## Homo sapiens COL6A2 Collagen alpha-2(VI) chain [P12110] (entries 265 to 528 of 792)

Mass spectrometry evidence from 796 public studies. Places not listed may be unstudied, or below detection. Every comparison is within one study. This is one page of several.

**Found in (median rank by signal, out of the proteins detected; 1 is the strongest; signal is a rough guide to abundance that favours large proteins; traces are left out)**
- pericytes (Homo sapiens with Human immunodeficiency virus 1 with Severe acute respiratory syndrome coronavirus 2)	rank 1100 of 6500 (1 study)
- stem cell-derived cardiomyocyte aggregates	rank 910 of 4000 (1 study)
- pericytes	rank 1200 of 6500 (1 study)
- HSMM-C3 cells	rank 940 of 4100 (1 study)
- lens	rank 470 of 980 (1 study)
- PC-3 cells	rank 1200 of 5800 (8 studies, middle half 890 to 1400)
- SaOS-2 cells	rank 1100 of 5400 (2 studies, 660 to 1600)
- BT40 cells	rank 1100 of 4600 (1 study)
- BJ fibroblasts	rank 780 of 2500 (1 study)
- C-28/I2 cells	rank 960 of 3800 (1 study)
- SCC13 cells	rank 1000 of 4400 (1 study)
- honeycomb cyst airway	rank 940 of 3500 (1 study)
- SF188 cells	rank 840 of 2800 (1 study)
- colon organoids	rank 1400 of 7500 (1 study)
- myotubes	rank 990 of 3700 (2 studies, 500 to 1500)
- U-87 MG cells	rank 1200 of 5200 (4 studies, 240 to 1400)
- NCH82 cells	rank 840 of 2600 (1 study)
- SNU-423 cells	rank 1300 of 6600 (1 study)
- lung airway cells	rank 640 of 1500 (1 study)
- cardiac organoids	rank 1300 of 5200 (2 studies, 990 to 1500)
- HPNE cells	rank 1200 of 4900 (1 study)
- cerebrospinal fluid	rank 620 of 1200 (7 studies, 450 to 860)
- motor cortex	rank 980 of 3000 (1 study)
- neuroepithelial stem cells	rank 1000 of 3200 (1 study)
- iPSC-derived astrocytes	rank 1500 of 6800 (4 studies, 180 to 2300)
- iPSC-derived endothelial cells	rank 1500 of 6700 (1 study)
- thrombus	rank 900 of 2300 (1 study)
- high-grade glioma	rank 1100 of 3500 (2 studies, 710 to 1500)
- blood plasma	rank 580 of 930 (3 studies, 160 to 830)
- pheochromocytoma cells	rank 1100 of 3600 (1 study)
- surgical drain fluid	rank 790 of 1700 (1 study)
- intervertebral disc (Homo sapiens with Mycobacterium tuberculosis)	rank 720 of 1400 (1 study)
- cerebral organoids	rank 1600 of 6800 (5 studies, 430 to 4100)
- blood serum	rank 590 of 900 (2 studies, 300 to 870)
- iPSC-derived macrophages	rank 1900 of 9100 (1 study)
- DAOY cells	rank 1500 of 5900 (2 studies, 580 to 2500)
- AC16 cells (Homo sapiens with Severe acute respiratory syndrome coronavirus 2)	rank 1300 of 4400 (1 study)
- sputum	rank 900 of 1900 (2 studies, 720 to 1100)
- Hep3B2.1-7 cells	rank 1700 of 6600 (1 study)
- testis	rank 1300 of 3900 (2 studies, 60 to 2500)
- perirhinal cortex	rank 1500 of 4900 (1 study)
- GAMG cells	rank 1800 of 7000 (2 studies)
- glioma stem cells	rank 2000 of 8500 (2 studies, 880 to 3000)
- drain fluid	rank 820 of 1500 (1 study)
- white matter	rank 1600 of 5200 (2 studies, 1500 to 1700)
- dermal interstitial fluid	rank 770 of 1300 (1 study)
- cerebellum	rank 1300 of 3700 (3 studies, 1100 to 1500)
- kidney tubular epithelial cells	rank 2100 of 9200 (1 study)
- H4 cells	rank 1600 of 5100 (1 study)
- brain	rank 1600 of 5100 (3 studies, 920 to 1900)
- prostate tumor xenograft	rank 860 of 1500 (1 study)
- lymph node perfusate	rank 880 of 1500 (1 study)
- SNU-387 cells	rank 1800 of 6300 (2 studies, 1100 to 2600)
- mural thrombus	rank 990 of 1700 (1 study)
- CA1 region of hippocampus	rank 1700 of 5300 (1 study)
- right ventricle myocardium	rank 1300 of 2600 (1 study)
- dental plaque (microbial community with Homo sapiens)	rank 1200 of 2500 (1 study)
- gastric tumor tissue	rank 950 of 1500 (1 study)
- granulosa cells	rank 1700 of 4600 (2 studies, 1200 to 2200)
- pancreatic β-like cell spheroids	rank 1200 of 2400 (1 study)
- ReN-derived astrocytes	rank 1300 of 2300 (1 study)
- frontal lobe	rank 1400 of 3000 (1 study)
- SUM159PT cells	rank 2000 of 5600 (3 studies, 1800 to 2500)
- RH36 cells	rank 1700 of 4300 (1 study)
- premotor cortex	rank 1600 of 3700 (1 study)
- MD55A3 cells	rank 2300 of 7700 (1 study)
- BT-549 cells	rank 2200 of 7000 (3 studies, 1900 to 3000)
- KGN cells	rank 1800 of 4600 (2 studies, 1400 to 2300)
- hippocampus	rank 1800 of 4200 (3 studies, 1500 to 2500)
- LPS141 cells	rank 2400 of 6600 (1 study)
- iPSC-derived astrocytes (Homo sapiens with JC polyomavirus)	rank 2500 of 7600 (1 study)
- cerebral cortex	rank 2200 of 5500 (2 studies, 1600 to 2700)
- LX-2 cells	rank 2500 of 7300 (2 studies, 2500 to 2600)
- iPSC-derived myoblasts	rank 2300 of 5700 (1 study)
- iPSC-derived dopaminergic neurons	rank 3000 of 8800 (1 study)
- QH cells	rank 1900 of 3500 (1 study)
- entorhinal cortex	rank 2200 of 4800 (1 study)
- Ishikawa cells	rank 2700 of 6800 (1 study)
- hepatocytes	rank 2400 of 5100 (3 studies, 2100 to 3100)
- iPSC-derived cardiac cells	rank 2800 of 6800 (1 study)
- myoblasts	rank 2000 of 3400 (1 study)
- embryonic stem cells	rank 3100 of 8000 (2 studies, 2300 to 3800)
- SK-N-SH cells (Homo sapiens with Severe acute respiratory syndrome coronavirus 2)	rank 2400 of 4600 (1 study)
- pancreatic stellate cells	rank 2300 of 4200 (1 study)
- hepatocyte spheroids	rank 2000 of 3200 (1 study)
- differentiated neurons	rank 2100 of 3200 (1 study)
- brainstem organoids	rank 2000 of 3000 (1 study)
- dorsolateral prefrontal cortex	rank 2000 of 2800 (1 study)
- iPSC-derived cardiomyocytes	rank 3000 of 6500 (3 studies, 670 to 3000)
- HPAF-II cells	rank 2600 of 4900 (1 study)
- U2OS cells	rank 3200 of 7000 (10 studies, middle half 2600 to 4000)
- RD cells	rank 3400 of 7700 (2 studies, 3300 to 3500)
- hESC-derived organoids	rank 3300 of 7200 (1 study)
- substantia nigra	rank 2800 of 5200 (1 study)
- JJN-3 cells	rank 3600 of 8400 (1 study)
- myoblasts (Homo sapiens with Zika virus)	rank 2200 of 3300 (1 study)
- lung endothelial cells	rank 3600 of 8500 (1 study)
- MDA-MB-231 cells	rank 3600 of 8200 (4 studies, 2800 to 6700)
- embryoid bodies	rank 3900 of 9500 (1 study)
- cholangiocytes	rank 3500 of 7500 (1 study)
- cortical organoids	rank 2800 of 4800 (1 study)
- THP-1 macrophages	rank 3300 of 6300 (2 studies, 2800 to 3700)
- MEL202 R625G-DEG cells	rank 3700 of 7900 (1 study)
- temporal cortex	rank 2900 of 4800 (2 studies, 2600 to 3200)
- Ewing sarcoma xenograft tumors (Homo sapiens with Mus musculus)	rank 3200 of 5600 (1 study)
- HMC3 cells	rank 3800 of 8100 (2 studies, 2800 to 4800)
- HT-1080 cells	rank 3900 of 8500 (2 studies, 2300 to 5600)
- Merkel cell carcinoma xenograft tumor (Homo sapiens with Mus musculus)	rank 4500 of 11000 (1 study)
- U251 cells	rank 3600 of 6600 (2 studies, 2300 to 4900)
- prefrontal cortex	rank 4000 of 8500 (1 study)
- A-498 cells	rank 3800 of 7400 (1 study)
- KBM-7 cells	rank 3900 of 7500 (1 study)
- retinal pigment epithelium	rank 3800 of 7100 (1 study)
- induced pluripotent stem cells	rank 4000 of 7800 (11 studies, middle half 3800 to 4600)
- BT-474 cells	rank 3200 of 4800 (1 study)
- HEK293T cells	rank 4000 of 7400 (4 studies, 3500 to 5500)
- HCCLM3 cells	rank 3600 of 5800 (1 study)
- anterior lens capsule	rank 3600 of 5500 (1 study)
- A375 cells	rank 4600 of 8600 (2 studies, 3400 to 5800)
- SH-SY5Y cells	rank 4600 of 8400 (5 studies, 3700 to 6200)
- HT-29 cells	rank 4400 of 7500 (1 study)
- T47D cells	rank 3900 of 5800 (2 studies, 3200 to 4500)
- BLM cells	rank 4600 of 7700 (1 study)
- OVCAR-8 cells	rank 4300 of 6600 (1 study)
- skin tumor	rank 4300 of 6500 (1 study)
- Huh7 cells	rank 5000 of 9000 (2 studies, 4500 to 5600)
- MDA-MB-468 cells	rank 5500 of 11000 (1 study)
- SK-N-BE(2) cells	rank 4400 of 6800 (2 studies, 3800 to 5000)
- HAP1 cells	rank 5000 of 8600 (3 studies, 4300 to 6200)
- HCT116 cells	rank 4900 of 8100 (8 studies, middle half 4200 to 5400)
- iPSC-derived retinal pigment epithelium	rank 5100 of 7600 (1 study)
- A2780 cells	rank 5100 of 7300 (1 study)
- gastric cancer cell lines	rank 5200 of 7500 (1 study)
- HEK293 cells	rank 5900 of 8900 (3 studies, 5100 to 6000)
- cardiac endothelial cells	rank 5800 of 8400 (1 study)
- SK-MEL-28 cells	rank 7500 of 11000 (1 study)

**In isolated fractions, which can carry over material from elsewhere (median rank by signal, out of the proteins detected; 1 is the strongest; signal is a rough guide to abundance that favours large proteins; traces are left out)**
- iPSC-derived cardiac fibroblast matrix, decellularized extracellular matrix	rank 14 of 5700 (1 study)
- engineered vascular tissue, ECM-enriched extract (guanidine)	rank 17 of 7800 (1 study)
- palmar fascia, decellularized extracellular matrix	rank 4 of 430 (1 study)
- adipocytes, extracellular vesicles	rank 6 of 920 (1 study)
- lung scaffold, decellularized extracellular matrix	rank 5 of 480 (1 study)
- metastatic melanoma tissue, extracellular vesicles	rank 21 of 6000 (1 study)
- lung, extracellular matrix	rank 5 of 320 (1 study)
- HS-5 cells, culture medium	rank 13 of 1900 (1 study)
- lung, extracellular vesicles	rank 13 of 1800 (1 study)
- ASC52telo cells, extracellular vesicles	rank 24 of 3700 (1 study)
- lung, insoluble fraction	rank 15 of 1400 (1 study)
- stem cells from human exfoliated deciduous teeth, culture medium	rank 19 of 2100 (1 study)
- left ventricle, extracellular matrix	rank 6 of 190 (1 study)
- breast fibroblasts, extracellular vesicles	rank 15 of 1100 (1 study)
- dermal fibroblasts, microfibrils	rank 8 of 270 (1 study)
- dermal fibroblasts, extracellular matrix	rank 19 of 1400 (1 study)
- brain tumor, extracellular matrix	rank 10 of 340 (1 study)
- bone marrow mesenchymal stem cells, culture medium	rank 15 of 760 (2 studies, 5 to 25)
- IMR-90 cells, culture medium	rank 9 of 270 (1 study)
- adipocytes, culture medium	rank 22 of 1600 (1 study)
- mesenchymal stromal cells, extracellular vesicles	rank 26 of 2200 (1 study)
- iPSC-derived astrocytes, culture medium	rank 32 of 3100 (1 study)
- dermis, salt-extractable matrix	rank 16 of 640 (1 study)
- cerebral cortex, microvessels	rank 50 of 6100 (1 study)
- skin, soluble ECM extract	rank 17 of 700 (1 study)
- cerebellum, extracellular matrix	rank 13 of 390 (1 study)
- dental pulp stem cells, culture medium	rank 32 of 2300 (1 study)
- placenta, extracellular matrix	rank 23 of 1100 (1 study)
- skin, cellular extract	rank 29 of 1500 (1 study)
- dermis, guanidine-extractable matrix	rank 9 of 140 (1 study)
- prefrontal cortex, extracellular matrix	rank 15 of 350 (1 study)
- dermal fibroblasts, culture medium	rank 32 of 1500 (2 studies, 16 to 47)
- Achilles tendon, interfascicular matrix	rank 8 of 95 (1 study)
- anterior tibialis tendon, interfascicular matrix	rank 9 of 110 (1 study)
- adipose-derived mesenchymal stem cells, extracellular vesicles	rank 4 of 21 (1 study)
- MRC-5 cells, extracellular vesicles	rank 26 of 860 (2 studies, 10 to 42)
- lung fibroblasts, extracellular matrix	rank 26 of 850 (1 study)
- hippocampus, extracellular matrix	rank 20 of 500 (1 study)
- NCI-H358 cells in decellularized lung scaffold, extracellular matrix extract (Homo sapiens with Rattus norvegicus)	rank 50 of 3000 (1 study)
- vascular smooth muscle cells, extracellular vesicles	rank 45 of 2300 (2 studies, 36 to 54)
- aorta, heparin cation exchange peak	rank 41 of 1900 (1 study)
- stromal vascular fraction, extracellular vesicles	rank 19 of 390 (1 study)
- bone marrow mesenchymal stromal cells, culture medium	rank 32 of 1100 (2 studies, 23 to 41)
- cardiac progenitor cells, extracellular vesicles	rank 30 of 960 (2 studies, 22 to 39)
- adipose-derived stem cells, culture medium	rank 26 of 700 (1 study)
- glomerulus, extracellular matrix-enriched fraction	rank 33 of 1100 (1 study)
- IMR-90 cells, lysosomes	rank 37 of 1300 (1 study)
- aortic valve, core matrisome extract	rank 28 of 740 (1 study)
- adipose-derived mesenchymal stromal cells, culture medium	rank 32 of 870 (4 studies, 16 to 91)
- palmar fascia, culture medium	rank 13 of 140 (1 study)
- aorta, whole extract	rank 39 of 1200 (1 study)
- omentum, extracellular matrix	rank 31 of 730 (1 study)
- amniotic mesenchymal stem cells, culture medium	rank 36 of 970 (1 study)
- mesenchymal stem cells, culture medium	rank 37 of 950 (1 study)
- fallopian tube, extracellular matrix-enriched fraction	rank 14 of 120 (1 study)
- skin fibroblasts, extracellular vesicles	rank 29 of 520 (1 study)
- Achilles tendon, fascicles	rank 10 of 59 (1 study)
- adipose-derived mesenchymal stem cells, culture medium	rank 22 of 270 (1 study)
- ovary, extracellular matrix-enriched fraction	rank 21 of 220 (1 study)
- carotid atherosclerotic plaque, extracellular vesicles	rank 44 of 980 (2 studies, 16 to 73)
- glioblastoma cells, culture medium	rank 74 of 2400 (1 study)
- osteochondral explant culture medium, culture medium	rank 33 of 450 (1 study)
- cancer-associated fibroblasts, culture medium	rank 79 of 2300 (2 studies, 40 to 120)
- brain microvessels, microvessels	rank 70 of 1600 (1 study)
- trophectoderm stem cells, extracellular vesicles	rank 85 of 2300 (1 study)
- vascular smooth muscle cells, extracellular matrix	rank 40 of 480 (1 study)
- medulloblastoma cell lines, extracellular vesicles	rank 25 of 180 (1 study)
- lung, soluble fraction	rank 89 of 2300 (1 study)
- adipocytes, mitochondria	rank 86 of 2000 (1 study)
- musculoskeletal amyloidoma, Congo red-positive regions	rank 32 of 260 (1 study)
- brain, extracellular matrix	rank 70 of 1200 (1 study)
- aortic valve, extracellular vesicles	rank 61 of 900 (1 study)
- fibroblasts, organelles	rank 170 of 6700 (1 study)
- fibroblasts, organelles (Homo sapiens with Murine respirovirus)	rank 170 of 6700 (1 study)
- foreskin fibroblasts, nucleus	rank 140 of 4500 (1 study)
- kidney tubulointerstitium, extracellular matrix-enriched fraction	rank 83 of 1500 (1 study)
- U-87 MG cells, extracellular vesicles	rank 31 of 210 (1 study)
- fimbria, extracellular matrix-enriched fraction	rank 23 of 110 (1 study)
- fibroblasts, nucleus (Homo sapiens with Murine respirovirus)	rank 180 of 6600 (1 study)
- fibroblasts, mitochondria	rank 110 of 2300 (1 study)
- fibroblasts, nucleus	rank 190 of 6600 (1 study)
- skin, amyloid fibril extract	rank 100 of 1900 (1 study)
- breast, extracellular matrix	rank 58 of 540 (1 study)
- mesenchymal stromal cells, culture medium	rank 33 of 150 (1 study)
- spinal cord, insoluble fraction	rank 72 of 690 (1 study)
- pancreatic stellate cells, culture medium	rank 130 of 2100 (1 study)
- angular gyrus, sarkosyl-insoluble fraction	rank 240 of 7500 (1 study)
- T98G cells, culture medium	rank 61 of 450 (1 study)
- breast adipose tissue, extracellular vesicles	rank 140 of 2300 (1 study)
- Wharton's jelly mesenchymal stem cells, culture medium	rank 32 of 120 (1 study)
- NALM-6 cells, SMA-resistant membranes	rank 73 of 580 (1 study)
- cerebral organoids, extracellular vesicles	rank 110 of 1300 (1 study)
- mesenchymal progenitors, culture medium	rank 43 of 190 (1 study)
- PANC-1 cells, extracellular vesicles	rank 170 of 2500 (1 study)
- cancer-associated myofibroblasts, culture medium	rank 110 of 1000 (1 study)
- parietal cortex, extracellular matrix	rank 83 of 590 (1 study)
- endometrial stromal cells, culture medium	rank 85 of 620 (1 study)
- foreskin fibroblasts, cytoplasm	rank 280 of 5900 (1 study)
- keratinocytes, culture medium	rank 120 of 1200 (1 study)
- cerebrospinal fluid, extracellular vesicles	rank 130 of 1300 (1 study)
- placental mesenchymal stromal cells, extracellular vesicles	rank 110 of 880 (1 study)
- aorta, anion exchange late peak	rank 130 of 1200 (1 study)
- blood vessel organoids, secretome	rank 87 of 510 (1 study)
- LN-229 cells, culture medium	rank 54 of 200 (1 study)
- myotubes, culture medium	rank 200 of 2500 (1 study)
- iPSC-derived cardiomyocytes, culture medium	rank 160 of 1500 (1 study)
- AC16 cells, extracellular vesicles	rank 180 of 2000 (1 study)
- engineered vascular tissue, soluble extract	rank 370 of 8100 (1 study)
- IMR-90 cells, insoluble fraction	rank 360 of 7300 (1 study)
- articular cartilage explants, culture medium	rank 93 of 460 (1 study)
- LN-18 cells, culture medium	rank 110 of 510 (1 study)
- MIA PaCa-2 cells, culture medium	rank 200 of 1900 (2 studies, 120 to 280)
- liver, low-speed pellet	rank 290 of 3600 (1 study)
- MDA-MB-231 cells, extracellular vesicles	rank 190 of 1500 (2 studies, 140 to 240)
- 3D bone model, culture medium	rank 230 of 2300 (1 study)
- fibroblasts, culture medium	rank 150 of 970 (2 studies, 27 to 280)
- trophectoderm stem cells, cell surface	rank 160 of 1000 (1 study)
- saliva, extracellular vesicles	rank 190 of 1100 (1 study)
- urine, extracellular vesicles	rank 230 of 1700 (3 studies, 180 to 690)
- PC-3 cells, extracellular vesicles	rank 150 of 670 (1 study)
- HFFF-TERT fibroblasts, cell surface	rank 270 of 1900 (2 studies, 120 to 420)
- spinal microtissues, culture medium	rank 180 of 830 (1 study)
- kidney organoids, extracellular matrix	rank 400 of 3500 (1 study)
- aorta, anion exchange early peak	rank 240 of 1200 (1 study)
- fibroblasts, mitochondria-enriched membranes	rank 380 of 3100 (1 study)
- Brodmann area 39 cortex, sarkosyl-insoluble fraction	rank 240 of 1200 (1 study)
- THP-1 macrophages, culture medium	rank 240 of 1200 (1 study)
- IMR-90 cells, soluble fraction	rank 590 of 7100 (1 study)